**Cryptococcus neoformans CNAG_02399, Glutathione reductase [J9VS68]**

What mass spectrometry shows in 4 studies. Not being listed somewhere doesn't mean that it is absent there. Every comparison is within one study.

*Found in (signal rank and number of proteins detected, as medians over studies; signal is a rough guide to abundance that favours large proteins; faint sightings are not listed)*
• cultured cells; rank 500 of 2700 (3 studies, 330 to 590)

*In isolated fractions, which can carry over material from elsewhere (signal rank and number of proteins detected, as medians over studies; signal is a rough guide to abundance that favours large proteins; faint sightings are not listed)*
• cultured cells, cytoplasm; rank 130 of 820 (1 study)

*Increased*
• Cryptococcus neoformans KN99 cells; DMEM at 37°C and 5% CO2 vs YPD at 30°C, wild type: 2.2-fold (n=4)